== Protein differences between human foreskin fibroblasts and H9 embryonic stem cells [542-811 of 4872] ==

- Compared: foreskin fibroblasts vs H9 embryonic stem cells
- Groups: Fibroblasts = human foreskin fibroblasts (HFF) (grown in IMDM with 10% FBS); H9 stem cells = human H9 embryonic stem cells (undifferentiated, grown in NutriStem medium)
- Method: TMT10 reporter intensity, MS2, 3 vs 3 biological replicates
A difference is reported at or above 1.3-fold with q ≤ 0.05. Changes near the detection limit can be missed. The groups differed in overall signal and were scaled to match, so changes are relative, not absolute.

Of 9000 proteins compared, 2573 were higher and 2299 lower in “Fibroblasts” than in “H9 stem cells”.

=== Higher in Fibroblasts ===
TPM2 (Beta tropomyosin isoform): 3.7×, 3/3 agree, q=3e-10; ARHGAP18 (Rho GTPase-activating protein 18): 3.7×, 3/3 agree, q=7e-10; STK17A (Serine/threonine-protein kinase 17A): 3.7×, 3/3 agree, q=8e-06; pk (Protein kinase): 3.7×, 3/3 agree, q=5e-08; HERC4 (Probable E3 ubiquitin-protein ligase HERC4): 3.7×, 3/3 agree, q=3e-10; TACC1 (Transforming acidic coiled-coil-containing protein 1): 3.7×, 3/3 agree, q=6e-10; CD99 (CD99 antigen): 3.7×, 3/3 agree, q=4e-09; MT1X (Metallothionein-1X): 3.7×, 3/3 agree, q=6e-09; SARG (Specifically androgen-regulated gene protein): 3.7×, 3/3 agree, q=2e-08; CKAP4 (Cytoskeleton-associated protein 4): 3.7×, 3/3 agree, q=3e-10; PAPSS2 (Bifunctional 3'-phosphoadenosine 5'-phosphosulfate synthase 2): 3.7×, 3/3 agree, q=3e-10; SYNC (Syncoilin): 3.7×, 3/3 agree, q=2e-09; DOCK10 (Dedicator of cytokinesis protein 10): 3.6×, 3/3 agree, q=3e-10; PSMB9 (Proteasome subunit beta type-9): 3.6×, 3/3 agree, q=7e-08; SPARC (SPARC): 3.6×, 3/3 agree, q=3e-10; ADAM9 (Disintegrin and metalloproteinase domain-containing protein 9): 3.6×, 3/3 agree, q=4e-10; CRYL1 (Lambda-crystallin homolog): 3.6×, 3/3 agree, q=2e-09; TRAM2 (Translocating chain-associated membrane protein 2): 3.6×, 3/3 agree, q=1e-08; SLC8A1 (Sodium/calcium exchanger 1): 3.6×, 3/3 agree, q=6e-08; CLIC3 (Chloride intracellular channel protein 3): 3.6×, 3/3 agree, q=3e-06; GPRC5A (Retinoic acid-induced protein 3): 3.6×, 3/3 agree, q=6e-08; FBN1 (Fibrillin-1): 3.6×, 3/3 agree, q=3e-10.
PLEKHA2 (Pleckstrin homology domain-containing family A member 2): 3.6×, 3/3 agree, q=3e-09; INPP4B (Inositol polyphosphate 4-phosphatase type II): 3.6×, 3/3 agree, q=6e-08; CRIP2 (Cysteine-rich protein 2): 3.6×, 3/3 agree, q=3e-09; LMCD1 (LIM and cysteine-rich domains protein 1): 3.6×, 3/3 agree, q=3e-10; IFIT1 (Antiviral innate immune response effector IFIT1): 3.6×, 3/3 agree, q=5e-09; LNPEP (Leucyl-cystinyl aminopeptidase): 3.6×, 3/3 agree, q=4e-08; SLFN5 (Schlafen family member 5): 3.6×, 3/3 agree, q=3e-10; CD248 (Endosialin): 3.6×, 3/3 agree, q=1e-09; MME (Neprilysin): 3.6×, 3/3 agree, q=3e-10; MLPH (Melanophilin): 3.5×, 3/3 agree, q=1e-07; STAT6 (Signal transducer and activator of transcription 6): 3.5×, 3/3 agree, q=3e-10; TNFRSF10D (Tumor necrosis factor receptor superfamily member 10D): 3.5×, 3/3 agree, q=6e-08; PARVA (Alpha-parvin): 3.5×, 3/3 agree, q=3e-10; TSPYL5 (Testis-specific Y-encoded-like protein 5): 3.5×, 3/3 agree, q=9e-09; CPQ (Carboxypeptidase Q): 3.5×, 3/3 agree, q=6e-09; PRAF2 (PRA1 family protein 2): 3.5×, 3/3 agree, q=2e-08; CORO1C (Coronin-1C): 3.5×, 3/3 agree, q=3e-10; MXRA5 (Matrix-remodeling-associated protein 5): 3.5×, 3/3 agree, q=5e-10; PLOD2 (Procollagen-lysine,2-oxoglutarate 5-dioxygenase 2): 3.5×, 3/3 agree, q=3e-10; MRC2 (C-type mannose receptor 2): 3.5×, 3/3 agree, q=3e-10; SEC22B (Vesicle-trafficking protein SEC22b): 3.5×, 3/3 agree, q=3e-10; APPL2 (DCC-interacting protein 13-beta): 3.5×, 3/3 agree, q=3e-10.
SERPINB8 (Serpin B8): 3.5×, 3/3 agree, q=8e-10; HSPB6 (Heat shock protein beta-6): 3.5×, 3/3 agree, q=4e-09; LAMA4 (Laminin subunit alpha-4): 3.5×, 3/3 agree, q=3e-10; KCNMA1 (Calcium-activated potassium channel subunit alpha-1): 3.5×, 3/3 agree, q=7e-09; EHHADH (Peroxisomal bifunctional enzyme): 3.5×, 3/3 agree, q=4e-08; UACA (Uveal autoantigen with coiled-coil domains and ankyrin repeats): 3.5×, 3/3 agree, q=3e-10; RBMS2 (RNA-binding motif, single-stranded-interacting protein 2): 3.4×, 3/3 agree, q=1e-08; PARP4 (Protein mono-ADP-ribosyltransferase PARP4): 3.4×, 3/3 agree, q=3e-08; TGM2 (Protein-glutamine gamma-glutamyltransferase 2): 3.4×, 3/3 agree, q=7e-08; STX12 (Syntaxin-12): 3.4×, 3/3 agree, q=4e-10; THBS2 (Thrombospondin-2): 3.4×, 3/3 agree, q=2e-09; KDM5A (Lysine-specific demethylase 5A): 3.4×, 3/3 agree, q=2e-09; TOR4A (Torsin-4A): 3.4×, 3/3 agree, q=2e-09; PTGR3 (Prostaglandin reductase 3): 3.4×, 3/3 agree, q=2e-09; ITGB1 (Integrin beta-1): 3.4×, 3/3 agree, q=4e-10; ASPH (Aspartyl/asparaginyl beta-hydroxylase): 3.4×, 3/3 agree, q=8e-09; TMEM59 (Transmembrane protein 59): 3.4×, 3/3 agree, q=6e-08; CERCAM (Inactive glycosyltransferase 25 family member 3): 3.4×, 3/3 agree, q=2e-08; MYDGF (Myeloid-derived growth factor): 3.4×, 3/3 agree, q=4e-10; CDH11 (Cadherin-11): 3.4×, 3/3 agree, q=4e-09; VASN (Vasorin): 3.4×, 3/3 agree, q=4e-07; JUN (Transcription factor Jun): 3.4×, 3/3 agree, q=1e-08.
KIF26B (Kinesin-like protein KIF26B): 3.4×, 3/3 agree, q=8e-06; FOSB (Protein FosB): 3.4×, 3/3 agree, q=3e-06; ITGB3 (Integrin beta-3): 3.4×, 3/3 agree, q=9e-06; MATN2 (Matrilin-2): 3.4×, 3/3 agree, q=4e-10; PCOLCE (Procollagen C-endopeptidase enhancer 1): 3.4×, 3/3 agree, q=4e-10; SYNE1 (Nesprin-1): 3.3×, 3/3 agree, q=2e-09; IRF9 (Interferon regulatory factor 9): 3.3×, 3/3 agree, q=4e-08; LIPA (Lysosomal acid lipase/cholesteryl ester hydrolase): 3.3×, 3/3 agree, q=4e-10; PDE1C (Dual specificity calcium/calmodulin-dependent 3',5'-cyclic nucleotide phosphodiesterase 1C): 3.3×, 3/3 agree, q=1e-08; SYNE3 (Nesprin-3): 3.3×, 3/3 agree, q=3e-05; MYPN (Myopalladin): 3.3×, 3/3 agree, q=5e-09; LNPK (Endoplasmic reticulum junction formation protein lunapark): 3.3×, 3/3 agree, q=0.0004; FHL2 (Four and a half LIM domains protein 2): 3.3×, 3/3 agree, q=7e-10; RAB29 (Ras-related protein Rab-7L1): 3.3×, 3/3 agree, q=3e-09; CALU (Calumenin): 3.3×, 3/3 agree, q=5e-10; WIPI1 (WD repeat domain phosphoinositide-interacting protein 1): 3.3×, 3/3 agree, q=1e-08; STS (Steryl-sulfatase): 3.3×, 3/3 agree, q=2e-06; SH3BGRL3 (SH3 domain-binding glutamic acid-rich-like protein 3): 3.3×, 3/3 agree, q=6e-10; BTBD1 (BTB/POZ domain-containing protein 1): 3.3×, 3/3 agree, q=7e-07; STARD13 (StAR-related lipid transfer protein 13): 3.3×, 3/3 agree, q=2e-09; RCN3 (Reticulocalbin-3): 3.3×, 3/3 agree, q=5e-10; ANXA5 (Annexin A5): 3.3×, 3/3 agree, q=5e-10.
SULF1 (Extracellular sulfatase Sulf-1): 3.3×, 3/3 agree, q=5e-10; ZCCHC24 (Zinc finger CCHC domain-containing protein 24): 3.3×, 3/3 agree, q=3e-08; GBE1 (1,4-alpha-glucan-branching enzyme): 3.3×, 3/3 agree, q=5e-10; PSG5/PSG7/PSG4 (Pregnancy-specific beta-1-glycoprotein 5): 3.3×, 3/3 agree, q=1e-08; CYB5R1 (NADH-cytochrome b5 reductase 1): 3.3×, 3/3 agree, q=5e-10; EEA1 (Early endosome antigen 1): 3.3×, 3/3 agree, q=5e-10; C7orf25 (UPF0415 protein C7orf25): 3.3×, 3/3 agree, q=5e-10; ARPC1B (Actin-related protein 2/3 complex subunit 1B): 3.2×, 3/3 agree, q=7e-10; OAF (Out at first protein homolog): 3.2×, 3/3 agree, q=3e-08; PRKCA (Protein kinase C alpha type): 3.2×, 3/3 agree, q=4e-10; EHD3 (EH domain-containing protein 3): 3.2×, 3/3 agree, q=5e-10; CCBE1 (Collagen and calcium-binding EGF domain-containing protein 1): 3.2×, 3/3 agree, q=4e-08; CLMP (CXADR-like membrane protein): 3.2×, 3/3 agree, q=2e-08; RHOC (Rho-related GTP-binding protein RhoC): 3.2×, 3/3 agree, q=4e-09; LUM (Lumican): 3.2×, 3/3 agree, q=1e-08; LPCAT2 (Lysophosphatidylcholine acyltransferase 2): 3.2×, 3/3 agree, q=5e-10; ABI3BP (Target of Nesh-SH3): 3.2×, 3/3 agree, q=4e-06; PVR (Poliovirus receptor): 3.2×, 3/3 agree, q=6e-08; MXRA8 (Matrix remodeling-associated protein 8): 3.2×, 3/3 agree, q=5e-10; TLN1 (Talin-1): 3.2×, 3/3 agree, q=5e-10; SH3KBP1 (SH3 domain-containing kinase-binding protein 1): 3.2×, 3/3 agree, q=1e-09; CILP (Cartilage intermediate layer protein 1): 3.2×, 3/3 agree, q=3e-07.
ADAMTS2 (A disintegrin and metalloproteinase with thrombospondin motifs 2): 3.2×, 3/3 agree, q=2e-07; LARP6 (La-related protein 6): 3.2×, 3/3 agree, q=1e-08; NFIC (Nuclear factor 1 C-type): 3.2×, 3/3 agree, q=3e-08; B2M (Beta-2-microglobulin): 3.2×, 3/3 agree, q=1e-09; F10 (Coagulation factor X): 3.1×, 3/3 agree, q=3e-09; RILPL1 (RILP-like protein 1): 3.1×, 3/3 agree, q=2e-09; S100A16 (Protein S100-A16): 3.1×, 3/3 agree, q=6e-10; CASP7 (Caspase-7): 3.1×, 3/3 agree, q=2e-09; HMX1 (Homeobox protein HMX1): 3.1×, 3/3 agree, q=2e-07; GDF15 (Growth/differentiation factor 15): 3.1×, 3/3 agree, q=2e-08; CALHM5 (Calcium homeostasis modulator protein 5): 3.1×, 3/3 agree, q=4e-08; SIRT2 (NAD-dependent protein deacetylase sirtuin-2): 3.1×, 3/3 agree, q=3e-09; FBLN2 (Fibulin-2): 3.1×, 3/3 agree, q=6e-10; TIMP2 (Metalloproteinase inhibitor 2): 3.1×, 3/3 agree, q=1e-09; TK2 (Thymidine kinase 2, mitochondrial): 3.1×, 3/3 agree, q=2e-06; SH2D4A (SH2 domain-containing protein 4A): 3.1×, 3/3 agree, q=6e-10; AK1 (Adenylate kinase isoenzyme 1): 3.1×, 3/3 agree, q=6e-10; EGFR (Epidermal growth factor receptor): 3.1×, 3/3 agree, q=6e-10; LRP10 (Low-density lipoprotein receptor-related protein 10): 3.1×, 3/3 agree, q=2e-06; SH3PXD2A (SH3 and PX domain-containing protein 2A): 3.1×, 3/3 agree, q=1e-09; TNS3 (Tensin-3): 3.1×, 3/3 agree, q=6e-10; EHBP1L1 (EH domain-binding protein 1-like protein 1): 3.1×, 3/3 agree, q=1e-09.
S100A13 (Protein S100-A13): 3.1×, 3/3 agree, q=6e-10; ARFGAP3 (ADP-ribosylation factor GTPase-activating protein 3): 3.1×, 3/3 agree, q=2e-09; SAMD11 (Sterile alpha motif domain-containing protein 11): 3.1×, 3/3 agree, q=2e-07.

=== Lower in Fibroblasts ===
SLC6A6 (Sodium- and chloride-dependent taurine transporter): 2.2×, 3/3 agree, q=1e-06; DPYSL3 (Dihydropyrimidinase-related protein 3): 2.2×, 3/3 agree, q=6e-09; AK4 (Adenylate kinase 4, mitochondrial): 2.2×, 3/3 agree, q=6e-09; DAPK1 (Death-associated protein kinase 1): 2.2×, 3/3 agree, q=1e-08; MCM7 (DNA replication licensing factor MCM7): 2.2×, 3/3 agree, q=6e-09; PAIP2 (Polyadenylate-binding protein-interacting protein 2): 2.2×, 3/3 agree, q=2e-08; CBFA2T2 (Protein CBFA2T2): 2.2×, 3/3 agree, q=1e-06; MKI67 (Proliferation marker protein Ki-67): 2.2×, 3/3 agree, q=7e-09; DNA2 (DNA replication ATP-dependent helicase/nuclease DNA2): 2.2×, 3/3 agree, q=2e-08; ADNP2 (Activity-dependent neuroprotector homeobox protein 2): 2.2×, 3/3 agree, q=3e-08; MCM4 (DNA replication licensing factor MCM4): 2.2×, 3/3 agree, q=6e-09.
EPB41 (Protein 4.1): 2.2×, 3/3 agree, q=6e-09; FLT1 (Vascular endothelial growth factor receptor 1): 2.2×, 3/3 agree, q=1e-08; FBXO5 (F-box only protein 5): 2.2×, 3/3 agree, q=9e-08; RIMS2 (Regulating synaptic membrane exocytosis 2): 2.2×, 3/3 agree, q=0.0004; GOLM1 (Golgi membrane protein 1): 2.1×, 3/3 agree, q=2e-08; NOLC1 (Nucleolar and coiled-body phosphoprotein 1): 2.1×, 3/3 agree, q=1e-08; RPRD1A (Regulation of nuclear pre-mRNA domain-containing protein 1A): 2.1×, 3/3 agree, q=7e-08; BIRC5 (Baculoviral IAP repeat-containing protein 5): 2.1×, 3/3 agree, q=8e-07; CCDC125 (Coiled-coil domain-containing protein 125): 2.1×, 3/3 agree, q=1e-05; SEPTIN3 (Neuronal-specific septin-3): 2.1×, 3/3 agree, q=6e-09; RAB19 (Ras-related protein Rab-19): 2.1×, 3/3 agree, q=4e-07.
SLFN13 (Schlafen family member 13): 2.1×, 3/3 agree, q=2e-05; GPATCH4 (G patch domain-containing protein 4): 2.1×, 3/3 agree, q=6e-09; POLD3 (DNA polymerase delta subunit 3): 2.1×, 3/3 agree, q=6e-09; ANP32A (Acidic leucine-rich nuclear phosphoprotein 32 family member A): 2.1×, 3/3 agree, q=5e-08; WDHD1 (WD repeat and HMG-box DNA-binding protein 1): 2.1×, 3/3 agree, q=6e-09; VRK1 (Serine/threonine-protein kinase VRK1): 2.1×, 3/3 agree, q=8e-09; SLC16A1 (Monocarboxylate transporter 1): 2.1×, 3/3 agree, q=7e-08; PLK1 (Serine/threonine-protein kinase PLK1): 2.1×, 3/3 agree, q=6e-09; ARG2 (Arginase-2, mitochondrial): 2.1×, 3/3 agree, q=6e-09; RASGRP2 (RAS guanyl-releasing protein 2): 2.1×, 3/3 agree, q=3e-06; TERF1 (Telomeric repeat-binding factor 1): 2.1×, 3/3 agree, q=5e-08.
MAL2 (Protein MAL2): 2.1×, 3/3 agree, q=1e-07; STON2 (Stonin-2): 2.1×, 3/3 agree, q=9e-09; ZMYND8 (Zinc finger MYND-type containing 8): 2.1×, 3/3 agree, q=6e-09; ZNF696 (Zinc finger protein 696): 2.1×, 3/3 agree, q=2e-07; TCEANC2 (Transcription elongation factor A N-terminal and central domain-containing protein 2): 2.1×, 3/3 agree, q=9e-07; RTKN (Rhotekin): 2.1×, 3/3 agree, q=7e-08; SV2A (Synaptic vesicle glycoprotein 2A): 2.1×, 3/3 agree, q=3e-08; FASN (Fatty acid synthase): 2.1×, 3/3 agree, q=7e-09; SPINT1 (Kunitz-type protease inhibitor 1): 2.1×, 3/3 agree, q=8e-09; TMSB15B/TMSB15A (Thymosin beta-15B): 2.1×, 3/3 agree, q=1e-05; SEPHS1 (Selenide, water dikinase 1): 2.1×, 3/3 agree, q=3e-08.
CDKN2AIPNL (CDKN2AIP N-terminal-like protein): 2.1×, 3/3 agree, q=7e-07; LSR (Lipolysis-stimulated lipoprotein receptor): 2.1×, 3/3 agree, q=8e-09; ENY2 (Transcription and mRNA export factor ENY2): 2.1×, 3/3 agree, q=2e-06; SIRT1 (NAD-dependent protein deacetylase sirtuin-1): 2.1×, 3/3 agree, q=7e-09; MCM3 (DNA replication licensing factor MCM3): 2.1×, 3/3 agree, q=7e-09; ATXN7L3B (Ataxin-7-like protein 3B): 2.1×, 3/3 agree, q=2e-08; ASF1B (Histone chaperone ASF1B): 2.1×, 3/3 agree, q=3e-07; SAP30 (Histone deacetylase complex subunit SAP30): 2.1×, 3/3 agree, q=1e-08; ZNF281 (Zinc finger protein 281): 2.1×, 3/3 agree, q=3e-05; EFNA5 (Ephrin-A5): 2.1×, 3/3 agree, q=3e-05; POLA1 (DNA polymerase alpha catalytic subunit): 2.1×, 3/3 agree, q=7e-09.
METAP2 (Methionine aminopeptidase 2): 2.1×, 3/3 agree, q=7e-09; PRXL2A (Peroxiredoxin-like 2A): 2.1×, 3/3 agree, q=7e-07; KIF21B (Kinesin-like protein KIF21B): 2.1×, 3/3 agree, q=1e-07; ATP5MJ (ATP synthase F(0) complex subunit j, mitochondrial): 2.1×, 3/3 agree, q=9e-07; UBE2S (Ubiquitin-conjugating enzyme E2 S): 2.1×, 3/3 agree, q=8e-09; CYCS (Cytochrome c): 2.1×, 3/3 agree, q=3e-07; CHD7 (Chromodomain-helicase-DNA-binding protein 7): 2.1×, 3/3 agree, q=8e-09; SHQ1 (Protein SHQ1 homolog): 2.1×, 3/3 agree, q=1e-07; CDC123 (Translation initiation factor eIF2 assembly protein): 2.1×, 3/3 agree, q=7e-09; OARD1 (ADP-ribose glycohydrolase OARD1): 2.1×, 3/3 agree, q=1e-07; KHDRBS2 (KH domain-containing, RNA-binding, signal transduction-associated protein 2): 2.1×, 3/3 agree, q=8e-07.
CP (Ceruloplasmin): 2.1×, 3/3 agree, q=4e-05; SPIN3 (Spindlin-3): 2.1×, 3/3 agree, q=0.003; DHCR7 (7-dehydrocholesterol reductase): 2.1×, 3/3 agree, q=1e-08; ZNF146 (Zinc finger protein OZF): 2.1×, 3/3 agree, q=6e-08; CHAF1A (Chromatin assembly factor 1 subunit A): 2.1×, 3/3 agree, q=8e-09; PIM2 (Serine/threonine-protein kinase pim-2): 2.1×, 3/3 agree, q=8e-06; DNAAF2 (Protein kintoun): 2.1×, 3/3 agree, q=2e-08; RIDA (2-iminobutanoate/2-iminopropanoate deaminase): 2.1×, 3/3 agree, q=1e-08; OCLN (Occludin): 2.1×, 3/3 agree, q=1e-08; CYFIP2 (Cytoplasmic FMR1-interacting protein 2): 2.1×, 3/3 agree, q=1e-07; DDX21 (Nucleolar RNA helicase 2): 2.1×, 3/3 agree, q=9e-09.
MND1 (Meiotic nuclear division protein 1 homolog): 2.1×, 3/3 agree, q=5e-06; KIF5C (Kinesin heavy chain isoform 5C): 2.1×, 3/3 agree, q=4e-08; PTBP2 (Polypyrimidine tract-binding protein 2): 2.1×, 3/3 agree, q=9e-09; SSB (Lupus La protein): 2.1×, 3/3 agree, q=8e-09; SMARCA5 (SWI/SNF-related matrix-associated actin-dependent regulator of chromatin subfamily A member 5): 2×, 3/3 agree, q=2e-08; SET/SETSIP (Protein SET): 2×, 3/3 agree, q=1e-08; SLC8A2 (Sodium/calcium exchanger 2): 2×, 3/3 agree, q=1e-06; CPVL (Probable serine carboxypeptidase CPVL): 2×, 3/3 agree, q=9e-08; SSBP3 (Single-stranded DNA-binding protein 3): 2×, 3/3 agree, q=2e-07; H1-1 (Histone H1.1): 2×, 3/3 agree, q=2e-08; DBI (Acyl-CoA-binding protein): 2×, 3/3 agree, q=1e-06.
PCSK9 (Proprotein convertase subtilisin/kexin type 9): 2×, 3/3 agree, q=0.0003; CRMP1 (Dihydropyrimidinase-related protein 1): 2×, 3/3 agree, q=2e-08; FAM222B (Protein FAM222B): 2×, 3/3 agree, q=4e-07; THAP11 (THAP domain-containing protein 11): 2×, 3/3 agree, q=4e-07; DDX52 (Probable ATP-dependent RNA helicase DDX52): 2×, 3/3 agree, q=1e-08; TRIM28 (Transcription intermediary factor 1-beta): 2×, 3/3 agree, q=1e-08; FAM111B (Serine protease FAM111B): 2×, 3/3 agree, q=1e-08; CDCA5 (Sororin): 2×, 3/3 agree, q=4e-07; GSTM1 (Glutathione S-transferase Mu 1): 2×, 3/3 agree, q=2e-07; ZNF93 (Zinc finger protein 93): 2×, 3/3 agree, q=2e-08; MID1IP1 (Mid1-interacting protein 1): 2×, 3/3 agree, q=2e-08.
WDR83 (WD repeat domain-containing protein 83): 2×, 3/3 agree, q=7e-06; MSH6 (DNA mismatch repair protein Msh6): 2×, 3/3 agree, q=1e-08; ATF7IP (Activating transcription factor 7-interacting protein 1): 2×, 3/3 agree, q=1e-08; MAP2K6 (Dual specificity mitogen-activated protein kinase kinase 6): 2×, 3/3 agree, q=3e-07; GALNT7 (N-acetylgalactosaminyltransferase 7): 2×, 3/3 agree, q=1e-07; NAA40 (N-alpha-acetyltransferase 40): 2×, 3/3 agree, q=3e-06; SBNO2 (Protein strawberry notch homolog 2): 2×, 3/3 agree, q=6e-06; IGSF1 (Immunoglobulin superfamily member 1): 2×, 3/3 agree, q=2e-08; SMARCC1 (SWI/SNF complex subunit SMARCC1): 2×, 3/3 agree, q=1e-08; TAF10 (Transcription initiation factor TFIID subunit 10): 2×, 3/3 agree, q=9e-07; MCM2 (DNA replication licensing factor MCM2): 2×, 3/3 agree, q=1e-08.
DSCC1 (Sister chromatid cohesion protein DCC1): 2×, 3/3 agree, q=1e-08; ARL14EP (ARL14 effector protein): 2×, 3/3 agree, q=5e-08; ALG8 (Dolichyl pyrophosphate Glc1Man9GlcNAc2 alpha-1,3-glucosyltransferase): 2×, 3/3 agree, q=6e-08; SSRP1 (FACT complex subunit SSRP1): 2×, 3/3 agree, q=1e-08; TMA7/TMA7B (Translation machinery-associated protein 7): 2×, 3/3 agree, q=1e-07; ABRACL (Costars family protein ABRACL): 2×, 3/3 agree, q=8e-07; RMND5B (E3 ubiquitin-protein transferase RMND5B): 2×, 3/3 agree, q=1e-07; KIF11 (Kinesin-like protein KIF11): 2×, 3/3 agree, q=1e-08; SLC27A2 (Long-chain fatty acid transport protein 2): 2×, 3/3 agree, q=3e-07; ZMYM2 (Zinc finger MYM-type protein 2): 2×, 3/3 agree, q=1e-08; FAM136A (Protein FAM136A): 2×, 3/3 agree, q=2e-08.
NCL (Nucleolin): 2×, 3/3 agree, q=1e-08; FGD4 (FYVE, RhoGEF and PH domain-containing protein 4): 2×, 3/3 agree, q=1e-08; TBRG4 (FAST kinase domain-containing protein 4): 2×, 3/3 agree, q=1e-08; GDAP1 (Ganglioside-induced differentiation-associated protein 1): 2×, 3/3 agree, q=3e-08; MFGE8 (Lactadherin): 2×, 3/3 agree, q=1e-08; HNRNPA0 (Heterogeneous nuclear ribonucleoprotein A0): 2×, 3/3 agree, q=3e-08; NUP210 (Nuclear pore membrane glycoprotein 210): 2×, 3/3 agree, q=1e-08; CENPV (Centromere protein V): 2×, 3/3 agree, q=8e-08; TDRKH (Tudor and KH domain-containing protein): 2×, 3/3 agree, q=5e-07; DUT (Deoxyuridine 5'-triphosphate nucleotidohydrolase, mitochondrial): 2×, 3/3 agree, q=1e-08; CBX5 (Chromobox protein homolog 5): 2×, 3/3 agree, q=1e-08.
HIC2 (Hypermethylated in cancer 2 protein): 2×, 3/3 agree, q=1e-06; RAB25 (Ras-related protein Rab-25): 2×, 3/3 agree, q=5e-08; EXOSC5 (Exosome complex component RRP46): 2×, 3/3 agree, q=1e-08.